Title: Microtubule-Associated Protein Homolog (maph-1.3) in Caenorhabditis elegans

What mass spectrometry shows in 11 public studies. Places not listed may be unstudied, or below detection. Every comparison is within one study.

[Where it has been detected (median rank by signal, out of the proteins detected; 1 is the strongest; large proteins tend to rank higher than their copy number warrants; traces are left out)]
• whole animal | no. 1400 of 5000 (3 studies, 1100 to 2200)
• whole organism | no. 1600 of 4800 (2 studies, 1200 to 2100)
• whole body | no. 2400 of 5100 (3 studies, 1600 to 2700)
• young adult | no. 3000 of 5400 (1 study)

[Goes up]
• adult day 10 vs adult day 5 — single whole adult Caenorhabditis elegans worms — 1.6-fold (n=10)
• UV-B (60 mJ/cm2, 6 h) vs mock treatment — whole L1 larvae of Caenorhabditis elegans (wild type N2) — 1.8-fold (n=5)
• UV-B (60 mJ/cm2, 6 h) vs mock treatment — whole L1 larvae of Caenorhabditis elegans lin-52(n771) mutants — 1.8-fold (n=5)
• day 5 vs day 1 of adulthood, wild type — whole adult C. elegans worms — 2.2-fold (n=4)
• cisplatin (300 ug/ml, 6 h) vs untreated, in sek-1 mutants — 1-day-old adult Caenorhabditis elegans sek-1 mutant worms — 1.5-fold (n=4)

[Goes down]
• adult day 5 vs adult day 1 — single whole adult Caenorhabditis elegans worms — 1.7-fold (n=11)